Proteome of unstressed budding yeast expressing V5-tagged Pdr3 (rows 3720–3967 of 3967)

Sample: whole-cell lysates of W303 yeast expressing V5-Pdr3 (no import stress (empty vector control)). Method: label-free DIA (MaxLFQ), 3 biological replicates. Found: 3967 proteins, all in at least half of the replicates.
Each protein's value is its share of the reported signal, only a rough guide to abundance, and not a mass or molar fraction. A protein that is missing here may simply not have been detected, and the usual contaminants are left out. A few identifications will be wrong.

rank	gene name	protein id	protein name	abundance (ppm)	found in
3720	JEM1	P40358	DnaJ-like chaperone JEM1	2	2/3
3721	RAX1	Q08760	Bud site selection protein RAX1	2	3/3
3722	INP54	Q08227	Phosphatidylinositol 4,5-bisphosphate 5-phosphatase INP54	2	3/3
3723	ECM9	Q02202	Protein ECM9	2	3/3
3724	NST1	P53935	Stress response protein NST1	2	3/3
3725	SYG1	P40528	Protein SYG1	2	3/3
3726	MPS3	P47069	Spindle pole body assembly component MPS3	2	3/3
3727	EAF1	Q06337	Chromatin modification-related protein EAF1	2	3/3
3728	SWM1	Q12379	Anaphase-promoting complex subunit SWM1	2	3/3
3729	DIB1	Q06819	Spliceosomal protein DIB1	2	2/3
3730	YPL150W	Q12152	Putative serine/threonine-protein kinase YPL150W	2	2/3
3731	YIA6	P40556	Mitochondrial nicotinamide adenine dinucleotide transporter 1	1.9	3/3
3732	IRE1	P32361	Serine/threonine-protein kinase/endoribonuclease IRE1	1.9	3/3
3733	YDR131C	Q03899	F-box protein YDR131C	1.9	2/3
3734	TOF1	P53840	Topoisomerase 1-associated factor 1	1.9	3/3
3735	UPF3	P48412	Nonsense-mediated mRNA decay protein 3	1.9	3/3
3736	TPT1	Q12272	tRNA 2'-phosphotransferase	1.9	3/3
3737	UPS1	Q05776	Protein UPS1, mitochondrial	1.8	3/3
3738	YMR262W	P38430	Uncharacterized deoxyribonuclease YMR262W	1.8	3/3
3739	ZIM17	P42844	Mitochondrial protein import protein ZIM17	1.8	3/3
3740	GUF1	P46943	Translation factor GUF1, mitochondrial	1.8	3/3
3741	VPS15	P22219	Serine/threonine-protein kinase VPS15	1.8	3/3
3742	PIG2	P40187	GSY2-interacting protein PIG2	1.8	3/3
3743	TGL4	P36165	Triacylglycerol lipase 4	1.8	3/3
3744	RRI1	Q12468	COP9 signalosome complex subunit 5	1.8	2/3
3745	GPI14	P47088	GPI mannosyltransferase 1	1.8	3/3
3746	HRQ1	Q05549	ATP-dependent helicase HRQ1	1.8	3/3
3747	LYS14	P40971	Lysine biosynthesis regulatory protein LYS14	1.8	3/3
3748	RAD2	P07276	DNA repair protein RAD2	1.8	3/3
3749	SNN1	P48232	Biogenesis of lysosome-related organelles complex 1 subunit SNN1	1.8	3/3
3750	PLB3	Q08108	Lysophospholipase 3	1.8	3/3
3751	YPR022C	Q12139	Zinc finger protein YPR022C	1.7	3/3
3752	YHR078W	P38799	Uncharacterized protein YHR078W	1.7	3/3
3753	UBR2	Q07963	E3 ubiquitin-protein ligase UBR2	1.7	3/3
3754	HSL1	P34244	Probable serine/threonine-protein kinase HSL1	1.7	3/3
3755	RRT14	P40470	Regulator of rDNA transcription protein 14	1.7	3/3
3756	SSN3	P39073	Meiotic mRNA stability protein kinase SSN3	1.6	3/3
3757	SAK1	P38990	SNF1-activating kinase 1	1.6	3/3
3758	MBP1	P39678	Transcription factor MBP1	1.6	3/3
3759	PHO87	P25360	Inorganic phosphate transporter PHO87	1.6	3/3
3760	YLL054C	Q12244	Uncharacterized transcriptional regulatory protein YLL054C	1.6	3/3
3761	PEX12	Q04370	Peroxisome assembly protein 12	1.6	3/3
3762	CUE3	P53137	RQC trigger complex subunit CUE3	1.6	3/3
3763	PRP22	P24384	Pre-mRNA-splicing factor ATP-dependent RNA helicase PRP22	1.6	3/3
3764	SMC5	Q08204	Structural maintenance of chromosomes protein 5	1.6	3/3
3765	EAR1	Q03212	Protein EAR1	1.6	3/3
3766	PKP2	P53170	[Pyruvate dehydrogenase (acetyl-transferring)] kinase 2, mitochondrial	1.6	3/3
3767	BPH1	P25356	Beige protein homolog 1	1.6	3/3
3768	YPT11	P48559	GTP-binding protein YPT11	1.6	3/3
3769	HST1	P53685	NAD-dependent protein deacetylase HST1	1.6	3/3
3770	YJL133C-A	Q3E7A3	Uncharacterized protein YJL133C-A	1.5	3/3
3771	YNG2	P38806	Chromatin modification-related protein YNG2	1.5	3/3
3772	SRL2	Q12020	Protein SRL2	1.5	3/3
3773	MRX6	P48564	MIOREX complex component 6	1.5	3/3
3774	EAF6	P47128	Chromatin modification-related protein EAF6	1.5	2/3
3775	BUD8	P41698	Bud site selection protein 8	1.5	3/3
3776	TRE2	Q08693	Putative zinc metalloprotease TRE2	1.5	3/3
3777	DSS1	P39112	Exoribonuclease II, mitochondrial	1.5	3/3
3778	LAM1	P38851	Membrane-anchored lipid-binding protein LAM1	1.5	2/3
3779	FET4	P40988	Low-affinity Fe(2+) transport protein	1.5	3/3
3780	YIL161W	P40449	Uncharacterized protein YIL161W	1.5	3/3
3781	DNA2	P38859	DNA replication ATP-dependent helicase/nuclease DNA2	1.4	3/3
3782	PHM7	Q12252	Phosphate metabolism protein 7	1.4	3/3
3783	MSG5	P38590	Tyrosine-protein phosphatase MSG5	1.4	3/3
3784	GLD1	Q06104	Golgi/endosome-localized DSC protein 1	1.4	2/3
3785	FOB1	O13329	DNA replication fork-blocking protein FOB1	1.4	3/3
3786	YJR098C	P47139	Uncharacterized protein YJR098C	1.4	3/3
3787	DBP7	P36120	ATP-dependent RNA helicase DBP7	1.4	3/3
3788	NSE1	Q07913	Non-structural maintenance of chromosomes element 1	1.4	3/3
3789	QDR3	P38227	Quinidine resistance protein 3	1.4	3/3
3790	SPP41	P38904	Protein SPP41	1.3	3/3
3791	DAD3	P69850	DASH complex subunit DAD3	1.3	2/3
3792	HRT1	Q08273	RING-box protein HRT1	1.3	3/3
3793	LDB17	Q12342	Protein LDB17	1.3	3/3
3794	CSG2	P35206	Mannosyl phosphorylinositol ceramide synthase regulatory protein CSG2	1.3	3/3
3795	SHE1	P38200	Mitotic spindle-associated protein SHE1	1.3	3/3
3796	ICE2	P40499	Protein ICE2	1.3	2/3
3797	NTR2	P36118	Pre-mRNA-splicing factor NTR2	1.3	3/3
3798	IRC5	P43610	Uncharacterized ATP-dependent helicase IRC5	1.3	3/3
3799	LAM4	P38800	Membrane-anchored lipid-binding protein LAM4	1.3	3/3
3800	SPC24	Q04477	Kinetochore protein SPC24	1.3	3/3
3801	RAD5	P32849	DNA repair protein RAD5	1.3	3/3
3802	BCK2	P33306	Protein BCK2	1.2	3/3
3803	SMF2	P38778	Manganese transporter SMF2	1.2	3/3
3804	RAD30	Q04049	DNA polymerase eta	1.2	3/3
3805	SPT14	P32363	Phosphatidylinositol N-acetylglucosaminyltransferase GPI3 subunit	1.2	3/3
3806	MLH1	P38920	DNA mismatch repair protein MLH1	1.2	3/3
3807	SPT2	P06843	Protein SPT2	1.2	2/3
3808	YLR271W	Q06152	Uncharacterized protein YLR271W	1.2	2/3
3809	SGS1	P35187	ATP-dependent helicase SGS1	1.2	3/3
3810	TEL2	P53038	Telomere length regulation protein TEL2	1.2	3/3
3811	ATG22	P25568	Autophagy-related protein 22	1.2	3/3
3812	VBA1	Q04301	Vacuolar basic amino acid transporter 1	1.2	3/3
3813	OKP1	P53298	Inner kinetochore subunit OKP1	1.1	3/3
3814	YTA6	P40328	Probable 26S proteasome subunit YTA6	1.1	2/3
3815	YBR096W	P38256	Probable thioesterase YBR096W	1.1	3/3
3816	PRP2	P20095	Pre-mRNA-splicing factor ATP-dependent RNA helicase-like protein PRP2	1.1	3/3
3817	KCC4	P25389	Probable serine/threonine-protein kinase KCC4	1.1	3/3
3818	YNL193W	P53870	Uncharacterized protein YNL193W	1.1	3/3
3819	UFO1	Q04511	Ubiquitin ligase complex F-box protein UFO1	1.1	3/3
3820	YBR287W	P38355	Uncharacterized transporter YBR287W	1.1	2/3
3821	APS2	Q00381	AP-2 complex subunit sigma	1.1	3/3
3822	PRM5	P40476	Pheromone-regulated membrane protein 5	1.1	3/3
3823	ECM32	P32644	Putative ATP-dependent RNA helicase ECM32	1.1	3/3
3824	YPR084W	Q06821	Uncharacterized protein YPR084W	1.1	3/3
3825	YJR015W	P47090	Uncharacterized endoplasmic reticulum membrane protein YJR015W	1.1	3/3
3826	SEN1	Q00416	Helicase SEN1	1.1	3/3
3827	SIP3	P38717	Membrane-anchored lipid-binding protein SIP3	1.1	3/3
3828	SLS1	P42900	Sigma-like sequence protein 1, mitochondrial	1	3/3
3829	YJL132W	P47014	Uncharacterized protein YJL132W	1	3/3
3830	BAR1	P12630	Barrierpepsin	1	3/3
3831	PRP9	P19736	Pre-mRNA-splicing factor PRP9	1	3/3
3832	RSB1	Q08417	Sphingoid long-chain base transporter RSB1	1	2/3
3833	PSY3	Q12318	Platinum sensitivity protein 3	1	2/3
3834	STB5	P38699	Protein STB5	1	3/3
3835	HOS1	Q12214	Histone deacetylase HOS1	1	3/3
3836	PRP21	P32524	Pre-mRNA-splicing factor PRP21	1	3/3
3837	YDL183C	P48569	Uncharacterized protein YDL183C	0.98	2/3
3838	RDH54	P38086	DNA repair and recombination protein RDH54	0.98	2/3
3839	APJ1	P53940	J domain-containing protein APJ1	0.97	2/3
3840	MPA43	P53583	Protein MPA43	0.97	2/3
3841	MSB1	P21339	Morphogenesis-related protein MSB1	0.97	3/3
3842	ASI1	P54074	ERAD-associated E3 ubiquitin-protein ligase ASI1	0.95	3/3
3843	NRG1	Q03125	Transcriptional regulator NRG1	0.95	3/3
3844	NNK1	P36003	Nitrogen network kinase 1	0.94	3/3
3845	MGL2	Q03649	Monoacylglycerol lipase	0.93	3/3
3846	YEL1	P34225	Guanine-nucleotide exchange factor YEL1	0.93	3/3
3847	KEL3	Q08979	Kelch repeat-containing protein 3	0.92	2/3
3848	YEH1	Q07804	Sterol esterase 1	0.92	3/3
3849	SYN8	P31377	Syntaxin-8	0.92	3/3
3850	NOP8	Q08287	60S ribosome subunit biogenesis protein NOP8	0.91	3/3
3851	PTR2	P32901	Peptide transporter PTR2	0.91	3/3
3852	MND2	P40577	Anaphase-promoting complex subunit MND2	0.91	3/3
3853	CAX4	P53223	Dolichyldiphosphatase	0.9	2/3
3854	YPT53	P36019	GTP-binding protein YPT53	0.89	3/3
3855	POR2	P40478	Non-selective voltage-gated ion channel 2	0.88	3/3
3856	DDC1	Q08949	DNA damage checkpoint protein 1	0.88	3/3
3857	TOF2	Q02208	Topoisomerase 1-associated factor 2	0.88	3/3
3858	YLL067C/YLL066C	Q07888	Y' element ATP-dependent helicase YLL067C	0.87	3/3
3859	SLH1	P53327	RQC trigger complex helicase SLH1	0.87	3/3
3860	BUL1	P48524	Ubiquitin ligase-binding protein BUL1	0.87	3/3
3861	MNN14	P40355	Mannosyltransferase regulator 14	0.84	3/3
3862	LPP1	Q04396	Lipid phosphate phosphatase 1	0.84	2/3
3863	RRG9	P40156	Required for respiratory growth protein 9, mitochondrial	0.83	3/3
3864	PET494	P07390	COX3 mRNA-specific translational activator PET494	0.83	3/3
3865	GPR1	Q12361	G protein-coupled receptor GPR1	0.82	3/3
3866	ECM22	Q05958	Sterol regulatory element-binding protein ECM22	0.82	3/3
3867	IOC2	Q12072	ISWI one complex protein 2	0.8	3/3
3868	ESA1	Q08649	Histone acetyltransferase ESA1	0.79	2/3
3869	FAB1	P34756	1-phosphatidylinositol 3-phosphate 5-kinase FAB1	0.78	3/3
3870	LAS1	P36146	Protein LAS1	0.78	3/3
3871	YOR389W	Q08912	Uncharacterized protein YOR389W	0.78	2/3
3872	AEP3	Q12089	ATPase expression protein 3	0.77	3/3
3873	NGK1	Q06204	N-acetylglucosamine kinase	0.76	3/3
3874	SAC3	P46674	Nuclear mRNA export protein SAC3	0.76	3/3
3875	PIR3	Q03180	Cell wall mannoprotein PIR3	0.75	3/3
3876	CBS1	P14066	Cytochrome b translational activator protein CBS1, mitochondrial	0.74	3/3
3877	SFH1	Q06168	Chromatin structure-remodeling complex subunit SFH1	0.73	2/3
3878	CIN8	P27895	Kinesin-like protein CIN8	0.73	3/3
3879	CDH1	P53197	APC/C activator protein CDH1	0.71	3/3
3880	OPY1	P38271	Pleckstrin homology domain protein OPY1	0.71	2/3
3881	WHI5	Q12416	G1-specific transcriptional repressor WHI5	0.7	3/3
3882	APC2	Q12440	Anaphase-promoting complex subunit 2	0.7	3/3
3883	PDS1	P40316	Securin	0.69	3/3
3884	YHR131C	P38835	PH domain-containing protein YHR131C	0.69	3/3
3885	ROM2	P51862	RHO1 GDP-GTP exchange protein 2	0.68	3/3
3886	OAF1	P39720	Oleate-activated transcription factor 1	0.68	3/3
3887	GRC3	Q07845	Polynucleotide 5'-hydroxyl-kinase GRC3	0.68	2/3
3888	TEC1	P18412	Ty transcription activator TEC1	0.67	3/3
3889	APC5	Q08683	Anaphase-promoting complex subunit 5	0.65	3/3
3890	SYT1	Q06836	Arf guanine nucleotide exchange factor SYT1	0.64	3/3
3891	ORC3	P54790	Origin recognition complex subunit 3	0.64	3/3
3892	COX23	P38824	Cytochrome c oxidase-assembly factor COX23, mitochondrial	0.63	3/3
3893	SSH4	P32343	Protein SSH4	0.61	2/3
3894	ATG31	Q12421	Autophagy-related protein 31	0.59	3/3
3895	STB4	P50104	Probable transcriptional regulatory protein STB4	0.56	3/3
3896	CCH1	P50077	Calcium-channel protein CCH1	0.54	3/3
3897	HAL1	Q01766	Halotolerance protein HAL1	0.54	3/3
3898	DAK2	P43550	Dihydroxyacetone kinase 2	0.54	3/3
3899	TEA1	P47988	TY1 enhancer activator	0.53	3/3
3900	NOP19	P53317	Nucleolar protein 19	0.52	3/3
3901	YPL229W	Q99395	Uncharacterized protein YPL229W	0.51	3/3
3902	SSK22	P25390	Serine/threonine-protein kinase SSK22	0.5	3/3
3903	VPS8	P39702	Vacuolar protein sorting-associated protein 8	0.5	3/3
3904	PRP38	Q00723	Pre-mRNA-splicing factor 38	0.49	3/3
3905	TGL5	Q12043	Triacylglycerol lipase 5	0.49	3/3
3906	IRC20	Q06554	Uncharacterized ATP-dependent helicase IRC20	0.48	3/3
3907	MRP35	P53921	Large ribosomal subunit protein bL35m	0.45	3/3
3908	CLB2	P24869	G2/mitotic-specific cyclin-2	0.44	3/3
3909	MSA2	P36157	Putative transcriptional activator MSA2	0.44	3/3
3910	YLR278C	Q05854	Uncharacterized transcriptional regulatory protein YLR278C	0.44	3/3
3911	NEJ1	Q06148	Non-homologous end-joining protein 1	0.42	2/3
3912	MIF2	P35201	Inner kinetochore subunit MIF2	0.42	2/3
3913	RIO1	Q12196	Serine/threonine-protein kinase RIO1	0.41	3/3
3914	VPS72	Q03388	Vacuolar protein sorting-associated protein 72	0.41	3/3
3915	ESL1	P40456	EST/SMG-like protein 1	0.4	3/3
3916	DYN1	P36022	Dynein heavy chain, cytoplasmic	0.4	3/3
3917	AHC2	P25649	ADA histone acetyltransferase complex component 2	0.4	2/3
3918	AVT4	P50944	Vacuolar amino acid transporter 4	0.39	3/3
3919	RRP8	P38961	25S rRNA (adenine(645)-N(1))-methyltransferase	0.39	2/3
3920	RIM13	Q03792	Calpain-like protease 1	0.38	3/3
3921	MFG1	Q07684	Morphogenetic regulator of filamentous growth protein 1	0.37	3/3
3922	BMT2	P38278	25S rRNA (adenine(2142)-N(1))-methyltransferase	0.37	3/3
3923	BIT61	P47041	Target of rapamycin complex 2 subunit BIT61	0.36	3/3
3924	CLB5	P30283	S-phase entry cyclin-5	0.35	3/3
3925	MRX5	P47007	MIOREX complex component 5	0.34	3/3
3926	TBS1	P38114	Uncharacterized transcriptional regulatory protein TBS1	0.34	2/3
3927	DSN1	P40568	Kinetochore-associated protein DSN1	0.34	3/3
3928	SAP4	P53036	SIT4-associating protein SAP4	0.34	3/3
3929	SAS5	Q99314	Something about silencing protein 5	0.34	2/3
3930	AVO1	Q08236	Target of rapamycin complex 2 subunit AVO1	0.33	3/3
3931	PCI8	P40512	Cop9 signalosome complex subunit 11	0.32	3/3
3932	DOA4	P32571	Ubiquitin carboxyl-terminal hydrolase 4	0.31	3/3
3933	SCC2	Q04002	Sister chromatid cohesion protein 2	0.31	3/3
3934	EMC10	Q12025	Endoplasmic reticulum membrane protein complex subunit 10	0.3	3/3
3935	RLM1	Q12224	Transcription factor RLM1	0.29	3/3
3936	ARO80	Q04052	Transcriptional activator ARO80	0.29	3/3
3937	RRN9	P53437	RNA polymerase I-specific transcription initiation factor RRN9	0.28	3/3
3938	BYE1	P36106	Transcription factor BYE1	0.27	3/3
3939	SUV3	P32580	ATP-dependent RNA helicase SUV3, mitochondrial	0.26	3/3
3940	YOL036W	Q08206	Uncharacterized protein YOL036W	0.24	3/3
3941	GIC1	P38785	GTPase-interacting component 1	0.24	3/3
3942	MTC4	P38335	Maintenance of telomere capping protein 4	0.24	3/3
3943	YML037C	Q03703	Uncharacterized protein YML037C	0.23	3/3
3944	ECM3	Q99252	Protein ECM3	0.23	3/3
3945	YJL016W	P47072	Uncharacterized protein YJL016W	0.23	2/3
3946	SFI1	Q12369	Protein SFI1	0.21	3/3
3947	USV1	Q12132	Nutrient and stress factor 1	0.2	3/3
3948	NCW2	Q05777	Cell wall biogenesis protein NCW2	0.19	3/3
3949	CWC22	P53333	Pre-mRNA-splicing factor CWC22	0.19	3/3
3950	PZF1	P39933	Transcription factor IIIA	0.18	2/3
3951	SWI5	P08153	Transcriptional factor SWI5	0.18	3/3
3952	HAP4	P14064	Transcriptional activator HAP4	0.18	3/3
3953	ATG36	P46983	Autophagy-related protein 36	0.17	2/3
3954	FIG4	P42837	Polyphosphoinositide phosphatase	0.16	2/3
3955	PIF1	P07271	ATP-dependent DNA helicase PIF1	0.16	2/3
3956	CCZ1	P38273	Vacuolar fusion protein CCZ1	0.15	3/3
3957	CUP9	P41817	Homeobox protein CUP9	0.15	3/3
3958	YGR237C	P50089	Uncharacterized protein YGR237C	0.15	3/3
3959	DSF2	P38213	Protein DSF2	0.14	3/3
3960	SLX4	Q12098	Structure-specific endonuclease subunit SLX4	0.14	3/3
3961	YAP6	Q03935	AP-1-like transcription factor YAP6	0.11	2/3
3962	ALK1	P43633	Serine/threonine-protein kinase Haspin homolog ALK1	0.095	3/3
3963	POL32	P47110	DNA polymerase delta subunit 3	0.073	2/3
3964	AFT1	P22149	Iron-regulated transcriptional activator AFT1	0.06	2/3
3965	BDF2	Q07442	Bromodomain-containing factor 2	0.059	3/3
3966	STP4	Q07351	Zinc finger protein STP4	0.041	2/3
3967	DGR2	P32330	2-deoxy-glucose resistant protein 2	0.039	3/3